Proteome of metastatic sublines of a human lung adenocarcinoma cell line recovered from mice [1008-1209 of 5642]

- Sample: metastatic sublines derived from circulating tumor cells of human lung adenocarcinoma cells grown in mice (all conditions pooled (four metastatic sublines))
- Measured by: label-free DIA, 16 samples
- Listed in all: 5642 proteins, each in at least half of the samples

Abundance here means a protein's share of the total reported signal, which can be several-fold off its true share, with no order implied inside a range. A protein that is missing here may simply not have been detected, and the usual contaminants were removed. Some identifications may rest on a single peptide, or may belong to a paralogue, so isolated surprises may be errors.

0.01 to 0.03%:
{"symbol": "AARS2", "protein_id": "Q5JTZ9", "protein": "Alanine--tRNA ligase, mitochondrial"}
{"symbol": "ABRAXAS2", "protein_id": "Q15018", "protein": "BRISC complex subunit Abraxas 2"}
{"symbol": "AK1", "protein_id": "P00568", "protein": "Adenylate kinase isoenzyme 1"}
{"symbol": "ALDH5A1", "protein_id": "P51649", "protein": "Succinate-semialdehyde dehydrogenase, mitochondrial"}
{"symbol": "ALDH6A1", "protein_id": "Q02252", "protein": "Methylmalonate-semialdehyde/malonate-semialdehyde dehydrogenase [acylating], mitochondrial"}
{"symbol": "AQR", "protein_id": "O60306", "protein": "RNA helicase aquarius"}
{"symbol": "ARGLU1", "protein_id": "Q9NWB6", "protein": "Arginine and glutamate-rich protein 1"}
{"symbol": "ARHGAP1", "protein_id": "Q07960", "protein": "Rho GTPase-activating protein 1"}
{"symbol": "ARHGEF10", "protein_id": "O15013", "protein": "Rho guanine nucleotide exchange factor 10"}
{"symbol": "ARPC5", "protein_id": "O15511", "protein": "Actin-related protein 2/3 complex subunit 5"}
{"symbol": "BMS1", "protein_id": "Q14692", "protein": "Ribosome biogenesis protein BMS1 homolog"}
{"symbol": "CAPNS1", "protein_id": "P04632", "protein": "Calpain small subunit 1"}
{"symbol": "CEBPZ", "protein_id": "Q03701", "protein": "CCAAT/enhancer-binding protein zeta"}
{"symbol": "CHLSN", "protein_id": "Q9BRJ6", "protein": "Protein cholesin"}
{"symbol": "CHTOP", "protein_id": "Q9Y3Y2", "protein": "Chromatin target of PRMT1 protein"}
{"symbol": "CIB1", "protein_id": "Q99828", "protein": "Calcium and integrin-binding protein 1"}
{"symbol": "CLIC4", "protein_id": "Q9Y696", "protein": "Chloride intracellular channel protein 4"}
{"symbol": "CLIP1", "protein_id": "P30622", "protein": "CAP-Gly domain-containing linker protein 1"}
{"symbol": "DDX17", "protein_id": "Q92841", "protein": "Probable ATP-dependent RNA helicase DDX17"}
{"symbol": "DDX21", "protein_id": "Q9NR30", "protein": "Nucleolar RNA helicase 2"}
{"symbol": "DHX8", "protein_id": "Q14562", "protein": "ATP-dependent RNA helicase DHX8"}
{"symbol": "DNAJC9", "protein_id": "Q8WXX5", "protein": "DnaJ homolog subfamily C member 9"}
{"symbol": "DR1", "protein_id": "Q01658", "protein": "Protein Dr1"}
{"symbol": "EIF3H", "protein_id": "O15372", "protein": "Eukaryotic translation initiation factor 3 subunit H"}
{"symbol": "EPCAM", "protein_id": "P16422", "protein": "Epithelial cell adhesion molecule"}
{"symbol": "ERLIN2", "protein_id": "O94905", "protein": "Erlin-2"}
{"symbol": "ETFA", "protein_id": "P13804", "protein": "Electron transfer flavoprotein subunit alpha, mitochondrial"}
{"symbol": "EVPL", "protein_id": "Q92817", "protein": "Envoplakin"}
{"symbol": "EXOSC5", "protein_id": "Q9NQT4", "protein": "Exosome complex component RRP46"}
{"symbol": "EXOSC8", "protein_id": "Q96B26", "protein": "Exosome complex component RRP43"}
{"symbol": "FAM3C", "protein_id": "Q92520", "protein": "Protein FAM3C"}
{"symbol": "FDPS", "protein_id": "P14324", "protein": "Farnesyl pyrophosphate synthase"}
{"symbol": "FHL2", "protein_id": "Q14192", "protein": "Four and a half LIM domains protein 2"}
{"symbol": "GALNT2", "protein_id": "Q10471", "protein": "Polypeptide N-acetylgalactosaminyltransferase 2"}
{"symbol": "GALNT7", "protein_id": "Q86SF2", "protein": "N-acetylgalactosaminyltransferase 7"}
{"symbol": "GCLC", "protein_id": "P48506", "protein": "Glutamate--cysteine ligase catalytic subunit"}
{"symbol": "GET3", "protein_id": "O43681", "protein": "ATPase GET3"}
{"symbol": "GFPT1", "protein_id": "Q06210", "protein": "Glutamine--fructose-6-phosphate aminotransferase [isomerizing] 1"}
{"symbol": "GFUS", "protein_id": "Q13630", "protein": "GDP-L-fucose synthase"}
{"symbol": "GOLGA4", "protein_id": "Q13439", "protein": "Golgin subfamily A member 4"}
{"symbol": "GPKOW", "protein_id": "Q92917", "protein": "G-patch domain and KOW motifs-containing protein"}
{"symbol": "GSTP1", "protein_id": "P09211", "protein": "Glutathione S-transferase P"}
{"symbol": "GTF2B", "protein_id": "Q00403", "protein": "Transcription initiation factor IIB"}
{"symbol": "GTF3C4", "protein_id": "Q9UKN8", "protein": "General transcription factor 3C polypeptide 4"}
{"symbol": "H2BC1", "protein_id": "Q96A08", "protein": "Histone H2B type 1-A"}
{"symbol": "HARS2", "protein_id": "P49590", "protein": "Histidine--tRNA ligase, mitochondrial"}
{"symbol": "IPO7", "protein_id": "O95373", "protein": "Importin-7"}
{"symbol": "ITGB5", "protein_id": "P18084", "protein": "Integrin beta-5"}
{"symbol": "KARS1", "protein_id": "Q15046", "protein": "Lysine--tRNA ligase"}
{"symbol": "KPNA6", "protein_id": "O60684", "protein": "Importin subunit alpha-7"}
{"symbol": "LEMD2", "protein_id": "Q8NC56", "protein": "LEM domain-containing protein 2"}
{"symbol": "LRRC40", "protein_id": "Q9H9A6", "protein": "Leucine-rich repeat-containing protein 40"}
{"symbol": "LSM5", "protein_id": "Q9Y4Y9", "protein": "U6 snRNA-associated Sm-like protein LSm5"}
{"symbol": "LUC7L2", "protein_id": "Q9Y383", "protein": "Putative RNA-binding protein Luc7-like 2"}
{"symbol": "MBD3", "protein_id": "O95983", "protein": "Methyl-CpG-binding domain protein 3"}
{"symbol": "MFAP1", "protein_id": "P55081", "protein": "Microfibrillar-associated protein 1"}
{"symbol": "MGME1", "protein_id": "Q9BQP7", "protein": "Mitochondrial genome maintenance exonuclease 1"}
{"symbol": "MMUT", "protein_id": "P22033", "protein": "Methylmalonyl-CoA mutase, mitochondrial"}
{"symbol": "MRPL1", "protein_id": "Q9BYD6", "protein": "Large ribosomal subunit protein uL1m"}
{"symbol": "MRPL19", "protein_id": "P49406", "protein": "Large ribosomal subunit protein bL19m"}
{"symbol": "MRPL3", "protein_id": "P09001", "protein": "Large ribosomal subunit protein uL3m"}
{"symbol": "MRPL41", "protein_id": "Q8IXM3", "protein": "Large ribosomal subunit protein mL41"}
{"symbol": "MRPL46", "protein_id": "Q9H2W6", "protein": "Large ribosomal subunit protein mL46"}
{"symbol": "MRPL48", "protein_id": "Q96GC5", "protein": "Large ribosomal subunit protein mL48"}
{"symbol": "MRPL9", "protein_id": "Q9BYD2", "protein": "Large ribosomal subunit protein bL9m"}
{"symbol": "MRPS18A", "protein_id": "Q9NVS2", "protein": "Large ribosomal subunit protein mL66"}
{"symbol": "MRPS26", "protein_id": "Q9BYN8", "protein": "Small ribosomal subunit protein mS26"}
{"symbol": "MRPS27", "protein_id": "Q92552", "protein": "Small ribosomal subunit protein mS27"}
{"symbol": "MTPN", "protein_id": "P58546", "protein": "Myotrophin"}
{"symbol": "NAP1L1", "protein_id": "P55209", "protein": "Nucleosome assembly protein 1-like 1"}
{"symbol": "NAP1L4", "protein_id": "Q99733", "protein": "Nucleosome assembly protein 1-like 4"}
{"symbol": "NBN", "protein_id": "O60934", "protein": "Nibrin"}
{"symbol": "NDUFA4", "protein_id": "O00483", "protein": "Cytochrome c oxidase subunit NDUFA4"}
{"symbol": "NDUFA9", "protein_id": "Q16795", "protein": "NADH dehydrogenase [ubiquinone] 1 alpha subcomplex subunit 9, mitochondrial"}
{"symbol": "NDUFAF2", "protein_id": "Q8N183", "protein": "NADH dehydrogenase [ubiquinone] 1 alpha subcomplex assembly factor 2"}
{"symbol": "NDUFS2", "protein_id": "O75306", "protein": "NADH dehydrogenase [ubiquinone] iron-sulfur protein 2, mitochondrial"}
{"symbol": "NDUFS6", "protein_id": "O75380", "protein": "NADH dehydrogenase [ubiquinone] iron-sulfur protein 6, mitochondrial"}
{"symbol": "NDUFS7", "protein_id": "O75251", "protein": "NADH dehydrogenase [ubiquinone] iron-sulfur protein 7, mitochondrial"}
{"symbol": "NELFA", "protein_id": "Q9H3P2", "protein": "Negative elongation factor A"}
{"symbol": "NENF", "protein_id": "Q9UMX5", "protein": "Neudesin"}
{"symbol": "NOSIP", "protein_id": "Q9Y314", "protein": "Nitric oxide synthase-interacting protein"}
{"symbol": "PAK2", "protein_id": "Q13177", "protein": "Serine/threonine-protein kinase PAK 2"}
{"symbol": "PDCD10", "protein_id": "Q9BUL8", "protein": "Programmed cell death protein 10"}
{"symbol": "PLXNB2", "protein_id": "O15031", "protein": "Plexin-B2"}
{"symbol": "POLE3", "protein_id": "Q9NRF9", "protein": "DNA polymerase epsilon subunit 3"}
{"symbol": "POLR1A", "protein_id": "O95602", "protein": "DNA-directed RNA polymerase I subunit RPA1"}
{"symbol": "POLR1E", "protein_id": "Q9GZS1", "protein": "DNA-directed RNA polymerase I subunit RPA49"}
{"symbol": "PSIP1", "protein_id": "O75475", "protein": "PC4 and SFRS1-interacting protein"}
{"symbol": "PSMA6", "protein_id": "P60900", "protein": "Proteasome subunit alpha type-6"}
{"symbol": "PSMF1", "protein_id": "Q92530", "protein": "Proteasome inhibitor PI31 subunit"}
{"symbol": "PURB", "protein_id": "Q96QR8", "protein": "Transcriptional regulator protein Pur-beta"}
{"symbol": "RANBP3", "protein_id": "Q9H6Z4", "protein": "Ran-binding protein 3"}
{"symbol": "RBM27", "protein_id": "Q9P2N5", "protein": "RNA-binding protein 27"}
{"symbol": "RCOR1", "protein_id": "Q9UKL0", "protein": "REST corepressor 1"}
{"symbol": "RHOA", "protein_id": "P61586", "protein": "Transforming protein RhoA"}
{"symbol": "RPS29", "protein_id": "P62273", "protein": "Small ribosomal subunit protein uS14"}
{"symbol": "RRBP1", "protein_id": "Q9P2E9", "protein": "Ribosome-binding protein 1"}
{"symbol": "RRM1", "protein_id": "P23921", "protein": "Ribonucleoside-diphosphate reductase large subunit"}
{"symbol": "SBDS", "protein_id": "Q9Y3A5", "protein": "Ribosome maturation protein SBDS"}
{"symbol": "SCO1", "protein_id": "O75880", "protein": "Protein SCO1 homolog, mitochondrial"}
{"symbol": "SCYL1", "protein_id": "Q96KG9", "protein": "N-terminal kinase-like protein"}
{"symbol": "SFN", "protein_id": "P31947", "protein": "14-3-3 protein sigma"}
{"symbol": "SLC1A5", "protein_id": "Q15758", "protein": "Neutral amino acid transporter B(0)"}
{"symbol": "SNRPB2", "protein_id": "P08579", "protein": "U2 small nuclear ribonucleoprotein B''"}
{"symbol": "SRI", "protein_id": "P30626", "protein": "Sorcin"}
{"symbol": "TAPBP", "protein_id": "O15533", "protein": "Tapasin"}
{"symbol": "TBL1XR1", "protein_id": "Q9BZK7", "protein": "F-box-like/WD repeat-containing protein TBL1XR1"}
{"symbol": "THUMPD1", "protein_id": "Q9NXG2", "protein": "THUMP domain-containing protein 1"}
{"symbol": "TMEM258", "protein_id": "P61165", "protein": "Dolichyl-diphosphooligosaccharide--protein glycosyltransferase subunit TMEM258"}
{"symbol": "TPP2", "protein_id": "P29144", "protein": "Tripeptidyl-peptidase 2"}
{"symbol": "TRIAP1", "protein_id": "O43715", "protein": "TP53-regulated inhibitor of apoptosis 1"}
{"symbol": "TUBB4A", "protein_id": "P04350", "protein": "Tubulin beta-4A chain"}
{"symbol": "TXLNA", "protein_id": "P40222", "protein": "Alpha-taxilin"}
{"symbol": "UBE2G2", "protein_id": "P60604", "protein": "Ubiquitin-conjugating enzyme E2 G2"}
{"symbol": "UBR5", "protein_id": "O95071", "protein": "E3 ubiquitin-protein ligase UBR5"}
{"symbol": "UQCC2", "protein_id": "Q9BRT2", "protein": "Ubiquinol-cytochrome c reductase complex assembly factor 2"}
{"symbol": "USP36", "protein_id": "Q9P275", "protein": "Ubiquitin carboxyl-terminal hydrolase 36"}
{"symbol": "WDR46", "protein_id": "O15213", "protein": "WD repeat-containing protein 46"}
{"symbol": "YTHDC1", "protein_id": "Q96MU7", "protein": "YTH domain-containing protein 1"}

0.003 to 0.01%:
{"gene": "ACADS", "accession": "P16219", "name": "Short-chain specific acyl-CoA dehydrogenase, mitochondrial"}
{"gene": "ACBD3", "accession": "Q9H3P7", "name": "Golgi resident protein GCP60"}
{"gene": "AGMAT", "accession": "Q9BSE5", "name": "Guanidino acid hydrolase, mitochondrial"}
{"gene": "AKR7A2", "accession": "O43488", "name": "Aflatoxin B1 aldehyde reductase member 2"}
{"gene": "ALDH1A3", "accession": "P47895", "name": "Retinaldehyde dehydrogenase 3"}
{"gene": "ALDH9A1", "accession": "P49189", "name": "4-trimethylaminobutyraldehyde dehydrogenase"}
{"gene": "ALDOC", "accession": "P09972", "name": "Fructose-bisphosphate aldolase C"}
{"gene": "ARL6IP5", "accession": "O75915", "name": "PRA1 family protein 3"}
{"gene": "ARPC5L", "accession": "Q9BPX5", "name": "Actin-related protein 2/3 complex subunit 5-like protein"}
{"gene": "ATL3", "accession": "Q6DD88", "name": "Atlastin-3"}
{"gene": "BAZ2A", "accession": "Q9UIF9", "name": "Bromodomain adjacent to zinc finger domain protein 2A"}
{"gene": "CCDC124", "accession": "Q96CT7", "name": "Coiled-coil domain-containing protein 124"}
{"gene": "CHDH", "accession": "Q8NE62", "name": "Choline dehydrogenase, mitochondrial"}
{"gene": "CLPP", "accession": "Q16740", "name": "ATP-dependent Clp protease proteolytic subunit, mitochondrial"}
{"gene": "CNN2", "accession": "Q99439", "name": "Calponin-2"}
{"gene": "COX20", "accession": "Q5RI15", "name": "Cytochrome c oxidase assembly protein COX20, mitochondrial"}
{"gene": "COX7C", "accession": "P15954", "name": "Cytochrome c oxidase subunit 7C, mitochondrial"}
{"gene": "CSTF2T", "accession": "Q9H0L4", "name": "Cleavage stimulation factor subunit 2 tau variant"}
{"gene": "DCUN1D5", "accession": "Q9BTE7", "name": "DCN1-like protein 5"}
{"gene": "DDOST", "accession": "P39656", "name": "Dolichyl-diphosphooligosaccharide--protein glycosyltransferase 48 kDa subunit"}
{"gene": "DHCR24", "accession": "Q15392", "name": "Delta(24)-sterol reductase"}
{"gene": "DHRS7", "accession": "Q9Y394", "name": "Dehydrogenase/reductase SDR family member 7"}
{"gene": "EPHA6", "accession": "Q9UF33", "name": "Ephrin type-A receptor 6"}
{"gene": "FECH", "accession": "P22830", "name": "Ferrochelatase, mitochondrial"}
{"gene": "GEMIN5", "accession": "Q8TEQ6", "name": "Gem-associated protein 5"}
{"gene": "GLA", "accession": "P06280", "name": "Alpha-galactosidase A"}
{"gene": "GLRX", "accession": "P35754", "name": "Glutaredoxin-1"}
{"gene": "GNL2", "accession": "Q13823", "name": "Nucleolar GTP-binding protein 2"}
{"gene": "GRHPR", "accession": "Q9UBQ7", "name": "Glyoxylate reductase/hydroxypyruvate reductase"}
{"gene": "GTF2F2", "accession": "P13984", "name": "General transcription factor IIF subunit 2"}
{"gene": "HEXA", "accession": "P06865", "name": "Beta-hexosaminidase subunit alpha"}
{"gene": "IRF2BPL", "accession": "Q9H1B7", "name": "Probable E3 ubiquitin-protein ligase IRF2BPL"}
{"gene": "ISYNA1", "accession": "Q9NPH2", "name": "Inositol-3-phosphate synthase 1"}
{"gene": "IWS1", "accession": "Q96ST2", "name": "Protein IWS1 homolog"}
{"gene": "JPT1", "accession": "Q9UK76", "name": "Jupiter microtubule associated homolog 1"}
{"gene": "L1RE1", "accession": "Q9UN81", "name": "LINE-1 retrotransposable element ORF1 protein"}
{"gene": "MESD", "accession": "Q14696", "name": "LRP chaperone MESD"}
{"gene": "MRPL44", "accession": "Q9H9J2", "name": "Large ribosomal subunit protein mL44"}
{"gene": "MRPL49", "accession": "Q13405", "name": "Large ribosomal subunit protein mL49"}
{"gene": "MRPL55", "accession": "Q7Z7F7", "name": "Large ribosomal subunit protein mL55"}
{"gene": "NCSTN", "accession": "Q92542", "name": "Nicastrin"}
{"gene": "NDUFS8", "accession": "O00217", "name": "NADH dehydrogenase [ubiquinone] iron-sulfur protein 8, mitochondrial"}
{"gene": "NGDN", "accession": "Q8NEJ9", "name": "Neuroguidin"}
{"gene": "NUP58", "accession": "Q9BVL2", "name": "Nucleoporin p58/p45"}
{"gene": "OGFR", "accession": "Q9NZT2", "name": "Opioid growth factor receptor"}
{"gene": "PCMT1", "accession": "P22061", "name": "Protein-L-isoaspartate(D-aspartate) O-methyltransferase"}
{"gene": "PDPR", "accession": "Q8NCN5", "name": "Pyruvate dehydrogenase phosphatase regulatory subunit, mitochondrial"}
{"gene": "PDS5A", "accession": "Q29RF7", "name": "Sister chromatid cohesion protein PDS5 homolog A"}
{"gene": "PKP2", "accession": "Q99959", "name": "Plakophilin-2"}
{"gene": "PLAA", "accession": "Q9Y263", "name": "Phospholipase A-2-activating protein"}
{"gene": "PMVK", "accession": "Q15126", "name": "Phosphomevalonate kinase"}
{"gene": "POLR3C", "accession": "Q9BUI4", "name": "DNA-directed RNA polymerase III subunit RPC3"}
{"gene": "PPIF", "accession": "P30405", "name": "Peptidyl-prolyl cis-trans isomerase F, mitochondrial"}
{"gene": "PTCD3", "accession": "Q96EY7", "name": "Small ribosomal subunit protein mS39"}
{"gene": "PUS1", "accession": "Q9Y606", "name": "Pseudouridylate synthase 1 homolog"}
{"gene": "RBM47", "accession": "A0AV96", "name": "RNA-binding protein 47"}
{"gene": "RRP15", "accession": "Q9Y3B9", "name": "RRP15-like protein"}
{"gene": "RRP8", "accession": "O43159", "name": "Ribosomal RNA-processing protein 8"}
{"gene": "SEH1L", "accession": "Q96EE3", "name": "Nucleoporin SEH1"}
{"gene": "SNX5", "accession": "Q9Y5X3", "name": "Sorting nexin-5"}
{"gene": "SRC", "accession": "P12931", "name": "Proto-oncogene tyrosine-protein kinase Src"}
{"gene": "STON2", "accession": "Q8WXE9", "name": "Stonin-2"}
{"gene": "STRN3", "accession": "Q13033", "name": "Striatin-3"}
{"gene": "STX7", "accession": "O15400", "name": "Syntaxin-7"}
{"gene": "SUCLG2", "accession": "Q96I99", "name": "Succinate--CoA ligase [GDP-forming] subunit beta, mitochondrial"}
{"gene": "TAF15", "accession": "Q92804", "name": "TATA-binding protein-associated factor 2N"}
{"gene": "TBCA", "accession": "O75347", "name": "Tubulin-specific chaperone A"}
{"gene": "TFB2M", "accession": "Q9H5Q4", "name": "Dimethyladenosine transferase 2, mitochondrial"}
{"gene": "THOC2", "accession": "Q8NI27", "name": "THO complex subunit 2"}
{"gene": "TMEM33", "accession": "P57088", "name": "Transmembrane protein 33"}
{"gene": "TMX2", "accession": "Q9Y320", "name": "Thioredoxin-related transmembrane protein 2"}
{"gene": "TPM3", "accession": "P06753", "name": "Tropomyosin alpha-3 chain"}
{"gene": "TRIM28", "accession": "Q13263", "name": "Transcription intermediary factor 1-beta"}
{"gene": "UBE2O", "accession": "Q9C0C9", "name": "(E3-independent) E2 ubiquitin-conjugating enzyme"}
{"gene": "UTP3", "accession": "Q9NQZ2", "name": "Something about silencing protein 10"}
{"gene": "WDHD1", "accession": "O75717", "name": "WD repeat and HMG-box DNA-binding protein 1"}
{"gene": "WDR70", "accession": "Q9NW82", "name": "WD repeat-containing protein 70"}
{"gene": "XAB2", "accession": "Q9HCS7", "name": "Pre-mRNA-splicing factor SYF1"}
{"gene": "XPNPEP1", "accession": "Q9NQW7", "name": "Xaa-Pro aminopeptidase 1"}
{"gene": "XPO5", "accession": "Q9HAV4", "name": "Exportin-5"}
{"gene": "YARS2", "accession": "Q9Y2Z4", "name": "Tyrosine--tRNA ligase, mitochondrial"}
{"gene": "ZNF492", "accession": "Q9P255", "name": "Zinc finger protein 492"}
{"gene": "ZNRD2", "accession": "O60232", "name": "Protein ZNRD2"}